## Proteins of human BHPRS1 benign prostate stromal cells under DMSO vehicle (rows 1–242 of 2183)

BHPRS1 is a cell line derived from normal (benign) human prostate stroma, the fibroblast and smooth-muscle-like supporting tissue around the prostate glands. These cells were grown with the DMSO solvent alone as the control arm of a study testing the plasticizer metabolite MEHP and the perfluorinated surfactant PFOS, both environmental contaminants. Whole-cell proteins were digested by filter-aided preparation and measured by label-free mass spectrometry.

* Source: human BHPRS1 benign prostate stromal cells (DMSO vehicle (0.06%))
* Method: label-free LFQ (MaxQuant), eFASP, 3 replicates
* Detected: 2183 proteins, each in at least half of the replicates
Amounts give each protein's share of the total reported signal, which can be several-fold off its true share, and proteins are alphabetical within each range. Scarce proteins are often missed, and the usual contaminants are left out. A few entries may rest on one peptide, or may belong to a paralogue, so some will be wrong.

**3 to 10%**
Gene name,Name
ACTG1,"Actin, cytoplasmic 2"
VIM,Vimentin

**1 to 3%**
Gene name,Protein
EEF1A1,Elongation factor 1-alpha 1
ENO1,Alpha-enolase
FLNA,Filamin-A
GAPDH,Glyceraldehyde-3-phosphate dehydrogenase
H2AC14,Histone H2A type 1-J
H2BC13,Histone H2B type 1-L
H4C1,Histone H4
HSP90AB1,Heat shock protein HSP 90-beta
HSPA8,Heat shock cognate 71 kDa protein
MYH9,Myosin-9
PKM,Pyruvate kinase PKM
TUBA1B,Tubulin alpha-1B chain

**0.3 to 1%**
Gene name,Name
ACLY,ATP-citrate synthase
ACTN4,Alpha-actinin-4
AHNAK,Neuroblast differentiation-associated protein AHNAK
ALDOA,Fructose-bisphosphate aldolase A
ANXA2,Annexin A2
ANXA5,Annexin A5
ATP5F1A,"ATP synthase F(1) complex subunit alpha, mitochondrial"
CALR,Calreticulin
CFL1,Cofilin-1
CLTC,Clathrin heavy chain 1
COL6A3,Collagen alpha-3(VI) chain
CSE1L,Exportin-2
EEF2,Elongation factor 2
FASN,Fatty acid synthase
FLNC,Filamin-C
H1-2,Histone H1.2
H3C15,Histone H3.2
HNRNPA2B1,Heterogeneous nuclear ribonucleoproteins A2/B1
HNRNPK,Heterogeneous nuclear ribonucleoprotein K
HSP90AA1,Heat shock protein HSP 90-alpha
HSP90B1,Endoplasmin
HSPA5,Endoplasmic reticulum chaperone BiP
HSPA9,"Stress-70 protein, mitochondrial"
HSPB1,Heat shock protein beta-1
HSPD1,"60 kDa heat shock protein, mitochondrial"
LDHA,L-lactate dehydrogenase A chain
LDHB,L-lactate dehydrogenase B chain
LGALS1,Galectin-1
LMNA,Prelamin-A/C
NPM1,Nucleophosmin
P4HB,Protein disulfide-isomerase
PFN1,Profilin-1
PGK1,Phosphoglycerate kinase 1
PLEC,Plectin
PPIA,Peptidyl-prolyl cis-trans isomerase A
PRDX1,Peroxiredoxin-1
RRBP1,Ribosome-binding protein 1
S100A6,Protein S100-A6
SERPINH1,Serpin H1
TGM2,Protein-glutamine gamma-glutamyltransferase 2
TKT,Transketolase
TLN1,Talin-1
TPI1,Triosephosphate isomerase
TPM4,Tropomyosin alpha-4 chain
TUBB3,Tubulin beta-3 chain
TUBB4B,Tubulin beta-4B chain
VCL,Vinculin
YWHAE,14-3-3 protein epsilon

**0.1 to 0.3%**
Gene name,Name
ACTG2,"Actin, gamma-enteric smooth muscle"
ACTN1,Alpha-actinin-1
AKR1B1,Aldo-keto reductase family 1 member B1
ANXA1,Annexin A1
ANXA6,Annexin A6
ATP5F1B,"ATP synthase F(1) complex subunit beta, mitochondrial"
CALM3,Calmodulin-3
CALU,Calumenin
CANX,Calnexin
CAP1,Adenylyl cyclase-associated protein 1
CAPN2,Calpain-2 catalytic subunit
CCT2,T-complex protein 1 subunit beta
CCT3,T-complex protein 1 subunit gamma
CCT4,T-complex protein 1 subunit delta
CCT8,T-complex protein 1 subunit theta
CD44,CD44 antigen
CD63,CD63 antigen
CKAP4,Cytoskeleton-associated protein 4
CLIC1,Chloride intracellular channel protein 1
COL6A1,Collagen alpha-1(VI) chain
COL6A2,Collagen alpha-2(VI) chain
DPYSL2,Dihydropyrimidinase-related protein 2
DSTN,Destrin
DYNC1H1,Cytoplasmic dynein 1 heavy chain 1
EEF1D,Elongation factor 1-delta
EEF1G,Elongation factor 1-gamma
EIF4A1,Eukaryotic initiation factor 4A-I
EIF5A,Eukaryotic translation initiation factor 5A-1
FLNB,Filamin-B
G6PD,Glucose-6-phosphate 1-dehydrogenase
GANAB,Neutral alpha-glucosidase AB
GDI2,Rab GDP dissociation inhibitor beta
GPI,Glucose-6-phosphate isomerase
GSN,Gelsolin
GSTO1,Glutathione S-transferase omega-1
H1-5,Histone H1.5
HMGB1,High mobility group protein B1
HNRNPA1,Heterogeneous nuclear ribonucleoprotein A1
HNRNPC,Heterogeneous nuclear ribonucleoproteins C1/C2
HNRNPH1,Heterogeneous nuclear ribonucleoprotein H
HNRNPM,Heterogeneous nuclear ribonucleoprotein M
HNRNPU,Heterogeneous nuclear ribonucleoprotein U
HSPA4,Heat shock 70 kDa protein 4
HSPE1,"10 kDa heat shock protein, mitochondrial"
ILF3,Interleukin enhancer-binding factor 3
KHSRP,Far upstream element-binding protein 2
KPNB1,Importin subunit beta-1
LGALS3,Galectin-3
MAP4,Microtubule-associated protein 4
MDH2,"Malate dehydrogenase, mitochondrial"
MSN,Moesin
MVP,Major vault protein
MYL12A,Myosin regulatory light chain 12A
MYL6,Myosin light polypeptide 6
NCL,Nucleolin
NME1,Nucleoside diphosphate kinase A
NME2,Nucleoside diphosphate kinase B
NQO1,NAD(P)H dehydrogenase [quinone] 1
PARK7,Parkinson disease protein 7
PCBP2,Poly(rC)-binding protein 2
PDIA3,Protein disulfide-isomerase A3
PDIA4,Protein disulfide-isomerase A4
PDIA6,Protein disulfide-isomerase A6
PGAM1,Phosphoglycerate mutase 1
PGD,"6-phosphogluconate dehydrogenase, decarboxylating"
PHGDH,D-3-phosphoglycerate dehydrogenase
PPIB,Peptidyl-prolyl cis-trans isomerase B
PRDX6,Peroxiredoxin-6
PRKCSH,Glucosidase 2 subunit beta
PRKDC,DNA-dependent protein kinase catalytic subunit
RACK1,Small ribosomal subunit protein RACK1
RAN,GTP-binding nuclear protein Ran
RPL11,Large ribosomal subunit protein uL5
RPL12,Large ribosomal subunit protein uL11
RPL13,Large ribosomal subunit protein eL13
RPL18,Large ribosomal subunit protein eL18
RPL18A,Large ribosomal subunit protein eL20
RPL3,Large ribosomal subunit protein uL3
RPL4,Large ribosomal subunit protein uL4
RPL5,Large ribosomal subunit protein uL18
RPL6,Large ribosomal subunit protein eL6
RPL7,Large ribosomal subunit protein uL30
RPL7A,Large ribosomal subunit protein eL8
RPL8,Large ribosomal subunit protein uL2
RPLP0,Large ribosomal subunit protein uL10
RPLP2,Large ribosomal subunit protein P2
RPN1,Dolichyl-diphosphooligosaccharide--protein glycosyltransferase subunit 1
RPS11,Small ribosomal subunit protein uS17
RPS12,Small ribosomal subunit protein eS12
RPS16,Small ribosomal subunit protein uS9
RPS18,Small ribosomal subunit protein uS13
RPS19,Small ribosomal subunit protein eS19
RPS2,Small ribosomal subunit protein uS5
RPS20,Small ribosomal subunit protein uS10
RPS25,Small ribosomal subunit protein eS25
RPS27A,Ubiquitin-ribosomal protein eS31 fusion protein
RPS3,Small ribosomal subunit protein uS3
RPS3A,Small ribosomal subunit protein eS1
RPS4X,"Small ribosomal subunit protein eS4, X isoform"
RPS5,Small ribosomal subunit protein uS7
RPS6,Small ribosomal subunit protein eS6
RPS8,Small ribosomal subunit protein eS8
RPSA,Small ribosomal subunit protein uS2
RTN4,Reticulon-4
S100A11,Protein S100-A11
SFPQ,"Splicing factor, proline- and glutamine-rich"
SLC25A6,ADP/ATP translocase 3
SND1,Staphylococcal nuclease domain-containing protein 1
STIP1,Stress-induced-phosphoprotein 1
SYNCRIP,Heterogeneous nuclear ribonucleoprotein Q
TAGLN2,Transgelin-2
TALDO1,Transaldolase
TUBB,Tubulin beta chain
TUFM,"Elongation factor Tu, mitochondrial"
TXN,Thioredoxin
UBA1,Ubiquitin-like modifier-activating enzyme 1
UCHL1,Ubiquitin carboxyl-terminal hydrolase isozyme L1
VAT1,Synaptic vesicle membrane protein VAT-1 homolog
VCP,Transitional endoplasmic reticulum ATPase
VDAC1,Non-selective voltage-gated ion channel VDAC1
XRCC6,X-ray repair cross-complementing protein 6
YWHAB,14-3-3 protein beta/alpha
YWHAQ,14-3-3 protein theta
YWHAZ,14-3-3 protein zeta/delta

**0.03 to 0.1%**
Gene name,Name
ATP2A2,Sarcoplasmic/endoplasmic reticulum calcium ATPase 2
CALD1,Caldesmon
CCT5,T-complex protein 1 subunit epsilon
CCT6A,T-complex protein 1 subunit zeta
CS,"Citrate synthase, mitochondrial"
CTSB,Cathepsin B
DDX17,Probable ATP-dependent RNA helicase DDX17
DHX9,ATP-dependent RNA helicase A
EPRS1,Bifunctional glutamate/proline--tRNA ligase
FTH1,Ferritin heavy chain
GLUD1,"Glutamate dehydrogenase 1, mitochondrial"
GOT2,"Aspartate aminotransferase, mitochondrial"
HADHA,"Trifunctional enzyme subunit alpha, mitochondrial"
HNRNPD,Heterogeneous nuclear ribonucleoprotein D0
HNRNPL,Heterogeneous nuclear ribonucleoprotein L
HSPA1B,Heat shock 70 kDa protein 1B
HSPA6,Heat shock 70 kDa protein 6
HSPH1,Heat shock protein 105 kDa
IDH1,Isocitrate dehydrogenase [NADP] cytoplasmic
IQGAP1,Ras GTPase-activating-like protein IQGAP1
ITGB1,Integrin beta-1
LMNB1,Lamin-B1
LRPPRC,"Leucine-rich PPR motif-containing protein, mitochondrial"
MATR3,Matrin-3
NONO,Non-POU domain-containing octamer-binding protein
PA2G4,Proliferation-associated protein 2G4
PCBP1,Poly(rC)-binding protein 1
PEBP1,Phosphatidylethanolamine-binding protein 1
PLIN3,Perilipin-3
PPP2R1A,Serine/threonine-protein phosphatase 2A 65 kDa regulatory subunit A alpha isoform
PRDX2,Peroxiredoxin-2
PSAP,Prosaposin
PTBP1,Polypyrimidine tract-binding protein 1
RAB1A,Ras-related protein Rab-1A
RAB7A,Ras-related protein Rab-7a
RNH1,Ribonuclease inhibitor
RPL10,Large ribosomal subunit protein uL16
RPL15,Large ribosomal subunit protein eL15
RPL19,Large ribosomal subunit protein eL19
RPL23A,Large ribosomal subunit protein uL23
RPL27A,Large ribosomal subunit protein uL15
RPL32,Large ribosomal subunit protein eL32
RPL34,Large ribosomal subunit protein eL34
RPS13,Small ribosomal subunit protein uS15
RPS14,Small ribosomal subunit protein uS11
RPS26,Small ribosomal subunit protein eS26
RPS9,Small ribosomal subunit protein uS4
SERBP1,SERPINE1 mRNA-binding protein 1
SLC25A3,Solute carrier family 25 member 3
TCP1,T-complex protein 1 subunit alpha
TRIM28,Transcription intermediary factor 1-beta
TXNRD1,"Thioredoxin reductase 1, cytoplasmic"
VDAC2,Non-selective voltage-gated ion channel VDAC2
WARS1,"Tryptophan--tRNA ligase, cytoplasmic"
YBX1,Y-box-binding protein 1
YWHAG,14-3-3 protein gamma

Vimentin, the intermediate filament of mesenchymal cells, heads the list, and collagen VI and collagen I chains sit alongside the collagen chaperone serpin H1 and transglutaminase 2, which fits a matrix-producing stromal cell. Glycolytic enzymes, cytoskeletal proteins and histones make up much of the rest.